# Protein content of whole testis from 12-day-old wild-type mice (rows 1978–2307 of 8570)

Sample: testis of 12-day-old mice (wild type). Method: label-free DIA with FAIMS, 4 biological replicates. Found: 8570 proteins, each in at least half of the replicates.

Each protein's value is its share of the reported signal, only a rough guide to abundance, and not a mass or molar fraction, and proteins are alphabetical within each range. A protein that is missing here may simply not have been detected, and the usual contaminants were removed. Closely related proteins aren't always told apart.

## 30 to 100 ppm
* Abhd6 (Monoacylglycerol lipase ABHD6)
* Abi1 (Abl interactor 1)
* Acad8 (Isobutyryl-CoA dehydrogenase, mitochondrial)
* Acadsb (Short/branched chain specific acyl-CoA dehydrogenase, mitochondrial)
* Acbd6 (Acyl-CoA-binding domain-containing protein 6)
* Acp6 (Lysophosphatidic acid phosphatase type 6)
* Adam10 (Disintegrin and metalloproteinase domain-containing protein 10)
* Adprs (ADP-ribosylhydrolase ARH3)
* Agfg2 (Arf-GAP domain and FG repeat-containing protein 2)
* Aldh5a1 (Succinate-semialdehyde dehydrogenase, mitochondrial)
* Alkbh5 (RNA demethylase ALKBH5)
* Amhr2 (Anti-Muellerian hormone type-2 receptor)
* Anapc1 (Anaphase-promoting complex subunit 1)
* Ankrd17 (Ankyrin repeat domain-containing protein 17)
* Ap3d1 (AP-3 complex subunit delta-1)
* Ap3s1 (AP-3 complex subunit sigma-1)
* Appl2 (DCC-interacting protein 13-beta)
* Arap1 (Arf-GAP with Rho-GAP domain, ANK repeat and PH domain-containing protein 1)
* Arfgap2 (ADP-ribosylation factor GTPase-activating protein 2)
* Armc1 (Armadillo repeat-containing protein 1)
* Armc10 (Armadillo repeat-containing protein 10)
* Atl3 (Atlastin-3)
* Atp13a1 (Endoplasmic reticulum transmembrane helix translocase)
* Atp2b4 (Plasma membrane calcium-transporting ATPase 4)
* Atp6v1f (V-type proton ATPase subunit F)
* Atp6v1g1 (V-type proton ATPase subunit G 1)
* Bax (Apoptosis regulator BAX)
* Bckdhb (2-oxoisovalerate dehydrogenase subunit beta, mitochondrial)
* Bcl2l13 (Bcl-2-like protein 13)
* Bles03 (UPF0696 protein C11orf68 homolog)
* Brat1 (Integrator complex assembly factor BRAT1)
* Brd4 (Bromodomain-containing protein 4)
* Cab39 (Calcium-binding protein 39)
* Cald1 (Caldesmon 1)
* Capns1 (Calpain small subunit 1)
* Carnmt1 (Carnosine N-methyltransferase)
* Casp7 (Caspase-7)
* Cbr4 (3-oxoacyl-[acyl-carrier-protein] reductase)
* Ccs (Copper chaperone for superoxide dismutase)
* Cdc16 (Cell division cycle protein 16 homolog)
* Cdc23 (Cell division cycle protein 23 homolog)
* Cdk11b (Cyclin-dependent kinase 11B)
* Cdkn2aip (CDKN2A-interacting protein)
* Cep131 (Centrosomal protein of 131 kDa)
* Cep55 (Centrosomal protein of 55 kDa)
* Cfb (Complement factor B)
* Cherp (Calcium homeostasis endoplasmic reticulum protein)
* Chmp1b2 (Charged multivesicular body protein 1B2)
* Ciapin1 (Anamorsin)
* Cisd2 (CDGSH iron-sulfur domain-containing protein 2)
* Clasp2 (CLIP-associating protein 2)
* Clip1 (CAP-Gly domain-containing linker protein 1)
* Cnbp (CCHC-type zinc finger nucleic acid binding protein)
* Cnn1 (Calponin-1)
* Cnot10 (CCR4-NOT transcription complex subunit 10)
* Col3a1 (Collagen alpha-1(III) chain)
* Col6a4 (Collagen alpha-4(VI) chain)
* Coq6 (Ubiquinone biosynthesis monooxygenase COQ6, mitochondrial)
* Cpsf2 (Cleavage and polyadenylation specificity factor subunit 2)
* Cpsf4 (Cleavage and polyadenylation specificity factor subunit 4)
* Crlf3 (Cytokine receptor-like factor 3)
* Cstf1 (Cleavage stimulation factor subunit 1)
* Cstf3 (Cleavage stimulation factor subunit 3)
* Ctps2 (CTP synthase 2)
* Cul2 (Cullin-2)
* Dab2 (Disabled homolog 2)
* Dbnl (Drebrin-like protein)
* Ddx10 (Probable ATP-dependent RNA helicase DDX10)
* Ddx50 (ATP-dependent RNA helicase DDX50)
* Denr (Density-regulated protein)
* Dhfr (Dihydrofolate reductase)
* Dlg1 (Disks large homolog 1)
* Dmc1 (Meiotic recombination protein DMC1/LIM15 homolog)
* Dmrta1 (Doublesex- and mab-3-related transcription factor A1)
* Dmrtb1 (Doublesex- and mab-3-related transcription factor B1)
* Dnajc10 (DnaJ homolog subfamily C member 10)
* Dr1 (Protein Dr1)
* Drg2 (Developmentally-regulated GTP-binding protein 2)
* Dtymk (Thymidylate kinase)
* Ehd2 (EH domain-containing protein 2)
* Eif2b1 (Translation initiation factor eIF2B subunit alpha)
* Eif2b4 (Translation initiation factor eIF2B subunit delta)
* Eif2b5 (Translation initiation factor eIF2B subunit epsilon)
* Eif4g3 (Eukaryotic translation initiation factor 4 gamma 3)
* Elac2 (Zinc phosphodiesterase ELAC protein 2)
* Elavl2 (ELAV-like protein 2)
* Emc4 (ER membrane protein complex subunit 4)
* Emilin1 (EMILIN-1)
* Eml4 (Echinoderm microtubule-associated protein-like 4)
* Enah (Protein enabled homolog)
* Epdr1 (Mammalian ependymin-related protein 1)
* Exosc10 (Exosome complex component 10)
* Fam114a2 (Protein FAM114A2)
* Fam136a (Protein FAM136A)
* Fbn2 (Fibrillin-2)
* Fech (Ferrochelatase, mitochondrial)
* Fis1 (Mitochondrial fission 1 protein)
* Gabpa (GA-binding protein alpha chain)
* Gatad2a (Transcriptional repressor p66 alpha)
* Gbf1 (Golgi-specific brefeldin A-resistance guanine nucleotide exchange factor 1)
* Gclc (Glutamate--cysteine ligase catalytic subunit)
* Gigyf2 (GRB10-interacting GYF protein 2)
* Git1 (ARF GTPase-activating protein GIT1)
* Gkap1 (G kinase-anchoring protein 1)
* Gls (Glutaminase kidney isoform, mitochondrial)
* Gmppb (Mannose-1-phosphate guanylyltransferase catalytic subunit beta)
* Gna13 (Guanine nucleotide-binding protein subunit alpha-13)
* Gnl1 (Guanine nucleotide-binding protein-like 1)
* Golt1b (Vesicle transport protein GOT1B)
* Gpaa1 (GPI-anchor transamidase component GPAA1)
* Gpkow (G-patch domain and KOW motifs-containing protein)
* Gpsm1 (G-protein-signaling modulator 1)
* Grb14 (Growth factor receptor-bound protein 14)
* Gtf2e1 (General transcription factor IIE subunit 1)
* Heatr3 (HEAT repeat-containing protein 3)
* Hm13 (Signal peptide peptidase)
* Hmga1 (High mobility group protein HMG-I/HMG-Y)
* Hormad1 (HORMA domain-containing protein 1)
* Hpf1 (Histone PARylation factor 1)
* Hrg (Histidine-rich glycoprotein)
* Hsd17b8 ((3R)-3-hydroxyacyl-CoA dehydrogenase)
* Hsd3b6 (3 beta-hydroxysteroid dehydrogenase/Delta 5-->4-isomerase type 6)
* Hspa14 (Heat shock 70 kDa protein 14)
* Ighg2c (Immunoglobulin heavy constant gamma 2C)
* Ighv1-42 (Immunoglobulin heavy variable V1-42)
* Igkv5-39 (Immunoglobulin kappa variable 5-39)
* Inpp5b (Type II inositol 1,4,5-trisphosphate 5-phosphatase)
* Inpp5f (Phosphatidylinositide phosphatase SAC2)
* Ints1 (Integrator complex subunit 1)
* Itih4 (Inter alpha-trypsin inhibitor, heavy chain 4)
* Ivns1abp (Influenza virus NS1A-binding protein homolog)
* Kctd14 (Potassium channel tetramerisation domain containing 14)
* Kdm1a (Lysine-specific histone demethylase 1A)
* Kif13b (Kinesin family member 13B)
* Kif1c (Kinesin-like protein KIF1C)
* Kif3a (Kinesin-like protein KIF3A)
* Lama2 (Laminin subunit alpha-2)
* Lamc3 (Laminin subunit gamma-3)
* Larp4 (La-related protein 4)
* Lima1 (LIM domain and actin-binding protein 1)
* Lims1 (LIM and senescent cell antigen-like-containing domain protein 1)
* Lin28a (Protein lin-28 homolog A)
* Lnpep (Leucyl-cystinyl aminopeptidase)
* Lonp2 (Lon protease homolog 2, peroxisomal)
* Lsm14b (Protein LSM14 homolog B)
* Lss (Lanosterol synthase)
* Ltbp4 (Latent-transforming growth factor beta-binding protein 4)
* Lztfl1 (Leucine zipper transcription factor-like protein 1)
* M1ap (Meiosis 1 arrest protein)
* Macf1 (Microtubule-actin cross-linking factor 1, isoforms 1/2/3/4)
* Maged2 (MAGE family member D2)
* Mapk9 (Mitogen-activated protein kinase 9)
* Mcrip1 (Mapk-regulated corepressor-interacting protein 1)
* Mdc1 (Mediator of DNA damage checkpoint protein 1)
* Mios (GATOR2 complex protein MIOS)
* Mms19 (MMS19 nucleotide excision repair protein homolog)
* Mre11 (Double-strand break repair protein MRE11)
* Mrpl12 (Large ribosomal subunit protein bL12m)
* Mrpl21 (Large ribosomal subunit protein bL21m)
* Mrpl4 (Large ribosomal subunit protein uL4m)
* Mrps23 (Small ribosomal subunit protein mS23)
* Msto1 (Protein misato homolog 1)
* Mta1 (Metastasis-associated protein MTA1)
* Mta3 (Metastasis-associated protein MTA3)
* Mtr (Methionine synthase)
* Myo18a (Unconventional myosin-XVIIIa)
* Naalad2 (N-acetylated-alpha-linked acidic dipeptidase 2)
* Naga (Alpha-N-acetylgalactosaminidase)
* Ncapd2 (Condensin complex subunit 1)
* Ncaph (Condensin complex subunit 2)
* Nckap1 (Nck-associated protein 1)
* Ncln (BOS complex subunit NCLN)
* Ndufa5 (NADH dehydrogenase [ubiquinone] 1 alpha subcomplex subunit 5)
* Ndufb4 (NADH dehydrogenase [ubiquinone] 1 beta subcomplex subunit 4)
* Ndufc2 (NADH dehydrogenase [ubiquinone] 1 subunit C2)
* Ndufs4 (NADH dehydrogenase [ubiquinone] iron-sulfur protein 4, mitochondrial)
* Ndufs6 (NADH dehydrogenase [ubiquinone] iron-sulfur protein 6, mitochondrial)
* Necap2 (Adaptin ear-binding coat-associated protein 2)
* Nelfcd (Negative elongation factor D)
* Nemf (Ribosome quality control complex subunit NEMF)
* Nfic (Nuclear factor 1 C-type)
* Nfs1 (Cysteine desulfurase)
* Nifk (MKI67 FHA domain-interacting nucleolar phosphoprotein)
* Nop16 (Nucleolar protein 16)
* Nub1 (NEDD8 ultimate buster 1)
* Nudt3 (Diphosphoinositol polyphosphate phosphohydrolase 1)
* Nudt5 (ADP-sugar pyrophosphatase)
* Nudt9 (ADP-ribose pyrophosphatase, mitochondrial)
* Nup188 (Nucleoporin NUP188)
* Nup43 (Nucleoporin Nup43)
* Nup50 (Nuclear pore complex protein Nup50)
* Nxf1 (Nuclear RNA export factor 1)
* Ogt (UDP-N-acetylglucosamine--peptide N-acetylglucosaminyltransferase 110 kDa subunit)
* Osbp (Oxysterol-binding protein 1)
* Ostc (Oligosaccharyltransferase complex subunit OSTC)
* Oxsr1 (Serine/threonine-protein kinase OSR1)
* Pacs1 (Phosphofurin acidic cluster sorting protein 1)
* Pacs2 (Phosphofurin acidic cluster sorting protein 2)
* Pak1ip1 (p21-activated protein kinase-interacting protein 1)
* Pals2 (Protein PALS2)
* Pam16 (Mitochondrial import inner membrane translocase subunit TIM16)
* Papss1 (Bifunctional 3'-phosphoadenosine 5'-phosphosulfate synthase 1)
* Pcm1 (Pericentriolar material 1 protein)
* Pcmt1 (Protein-L-isoaspartate(D-aspartate) O-methyltransferase)
* Pdcd2 (Programmed cell death protein 2)
* Pde6d (Retinal rod rhodopsin-sensitive cGMP 3',5'-cyclic phosphodiesterase subunit delta)
* Pgm2 (Phosphopentomutase)
* Pigk (GPI-anchor transamidase)
* Pigt (GPI-anchor transamidase component PIGT)
* Pip4k2c (Phosphatidylinositol 5-phosphate 4-kinase type-2 gamma)
* Pkn2 (Serine/threonine-protein kinase N2)
* Plbd2 (Putative phospholipase B-like 2)
* Plxna1 (Plexin-A1)
* Pnp (Purine nucleoside phosphorylase)
* Polr2e (DNA-directed RNA polymerases I, II, and III subunit RPABC1)
* Polr2k (DNA-directed RNA polymerases I, II, and III subunit RPABC4)
* Ppie (Peptidyl-prolyl cis-trans isomerase E)
* Ppp1r2 (Protein phosphatase inhibitor 2)
* Ppp2r2d (Serine/threonine-protein phosphatase 2A 55 kDa regulatory subunit B delta isoform)
* Ppp4r1 (Serine/threonine-protein phosphatase 4 regulatory subunit 1)
* Prmt7 (Protein arginine N-methyltransferase 7)
* Prpf38a (Pre-mRNA-splicing factor 38A)
* Psmd9 (26S proteasome non-ATPase regulatory subunit 9)
* Ptcd3 (Small ribosomal subunit protein mS39)
* Ptgis (Prostacyclin synthase)
* Ptpn11 (Tyrosine-protein phosphatase non-receptor type 11)
* Pum1 (Pumilio homolog 1)
* Pycr2 (Pyrroline-5-carboxylate reductase 2)
* Qrich1 (Transcriptional regulator QRICH1)
* Rab1b (Ras-related protein Rab-1B)
* Rab3gap2 (Rab3 GTPase-activating protein non-catalytic subunit)
* Rab4b (Ras-related protein Rab-4B)
* Racgap1 (Rac GTPase-activating protein 1)
* Rad21 (Double-strand-break repair protein rad21 homolog)
* Ralb (Ras-related protein Ral-B)
* Rasa1 (RAS p21 protein activator 1)
* Rassf2 (Ras association domain-containing protein 2)
* Rbm17 (Splicing factor 45)
* Reps1 (RalBP1-associated Eps domain-containing protein 1)
* Rfc5 (Replication factor C subunit 5)
* Rhog (Rho-related GTP-binding protein RhoG)
* Rida (2-iminobutanoate/2-iminopropanoate deaminase)
* Rnf126 (E3 ubiquitin-protein ligase RNF126)
* Rnf181 (E3 ubiquitin-protein ligase RNF181)
* Rock1 (Rho-associated protein kinase 1)
* Rpp38 (Ribonuclease P protein subunit p38)
* Rragb (Ras-related GTP-binding protein B)
* Rragd (Ras-related GTP-binding protein D)
* Rras2 (Ras-related protein R-Ras2)
* Rtf1 (RNA polymerase-associated protein RTF1 homolog)
* Rtn3 (Reticulon-3)
* S100a6 (Protein S100-A6)
* Saal1 (Protein SAAL1)
* Sbds (Ribosome maturation protein SBDS)
* Scaf4 (SR-related and CTD-associated factor 4)
* Scamp1 (Secretory carrier-associated membrane protein 1)
* Scara5 (Scavenger receptor class A member 5)
* Sdad1 (Protein SDA1 homolog)
* Sdf2l1 (Stromal cell-derived factor 2-like protein 1)
* Seh1l (Nucleoporin SEH1)
* Sephs1 (Selenide, water dikinase 1)
* Setd3 (Actin-histidine N-methyltransferase)
* Sfr1 (Swi5-dependent recombination DNA repair protein 1 homolog)
* Sh3glb2 (Endophilin-B2)
* Shtn1 (Shootin-1)
* Sil1 (Nucleotide exchange factor SIL1)
* Slc25a10 (Mitochondrial dicarboxylate carrier)
* Slc25a24 (Mitochondrial adenyl nucleotide antiporter SLC25A24)
* Slc25a45 (Solute carrier family 25 member 45)
* Slc27a1 (Long-chain fatty acid transport protein 1)
* Smarca2 (SWI/SNF-related matrix-associated actin-dependent regulator of chromatin subfamily A member 2)
* Snap23 (Synaptosomal-associated protein 23)
* Sncb (Beta-synuclein)
* Snx4 (Sorting nexin-4)
* Snx5 (Sorting nexin-5)
* Snx6 (Sorting nexin-6)
* Son (Protein SON)
* Sphk2 (Sphingosine kinase 2)
* Srpk1 (SRSF protein kinase 1)
* Ssu72 (RNA polymerase II subunit A C-terminal domain phosphatase SSU72)
* Stag3 (Cohesin subunit SA-3)
* Stat3 (Signal transducer and activator of transcription 3)
* Stau1 (Double-stranded RNA-binding protein Staufen homolog 1)
* Stk3 (Serine/threonine-protein kinase 3)
* Stk31 (Serine/threonine-protein kinase 31)
* Strbp (Spermatid perinuclear RNA-binding protein)
* Strn (Striatin)
* Strn4 (Striatin-4)
* Stxbp1 (Syntaxin-binding protein 1)
* Supt6h (Transcription elongation factor SPT6)
* Sycp1 (Synaptonemal complex protein 1)
* Syne2 (Nesprin-2)
* Taf9b (Transcription initiation factor TFIID subunit 9B)
* Tamm41 (Phosphatidate cytidylyltransferase, mitochondrial)
* Tbcd (Tubulin-specific chaperone D)
* Thoc6 (THO complex subunit 6 homolog)
* Tia1 (Cytotoxic granule associated RNA binding protein TIA1)
* Tmed1 (Transmembrane emp24 domain-containing protein 1)
* Tmed4 (Transmembrane emp24 domain-containing protein 4)
* Tmx2 (Thioredoxin-related transmembrane protein 2)
* Tnpo3 (Transportin-3)
* Tom1l2 (TOM1-like protein 2)
* Tomm20 (Mitochondrial import receptor subunit TOM20 homolog)
* Tomm40 (Mitochondrial import receptor subunit TOM40 homolog)
* Tsr2 (Pre-rRNA-processing protein TSR2 homolog)
* Ttc38 (Tetratricopeptide repeat protein 38)
* Twf2 (Twinfilin-2)
* Uap1l1 (UDP-N-acetylhexosamine pyrophosphorylase-like protein 1)
* Uba5 (Ubiquitin-like modifier-activating enzyme 5)
* Ube2e3 (Ubiquitin-conjugating enzyme E2 E3)
* Ube2o ((E3-independent) E2 ubiquitin-conjugating enzyme UBE2O)
* Ube3a (Ubiquitin-protein ligase E3A)
* Ube4b (Ubiquitin conjugation factor E4 B)
* Uck1 (Uridine-cytidine kinase 1)
* Usp10 (Ubiquitin carboxyl-terminal hydrolase 10)
* Vamp2 (Vesicle-associated membrane protein 2)
* Vps51 (Vacuolar protein sorting-associated protein 51 homolog)
* Vrk1 (Serine/threonine-protein kinase VRK1)
* Vti1b (Vesicle transport through interaction with t-SNAREs homolog 1B)
* Vwa5a (von Willebrand factor A domain-containing protein 5A)
* Wasf2 (Actin-binding protein WASF2)
* Wdr12 (Ribosome biogenesis protein WDR12)
* Wdr3 (WD repeat-containing protein 3)
* Wipi2 (WD repeat domain phosphoinositide-interacting protein 2)
* Xrcc6 (X-ray repair cross-complementing protein 6)
* Zbtb8os (Protein archease)
* Zc3h14 (Zinc finger CCCH domain-containing protein 14)
* Znf326 (DBIRD complex subunit ZNF326)
* Znrd2 (Protein ZNRD2)
* Zpr1 (Zinc finger protein ZPR1)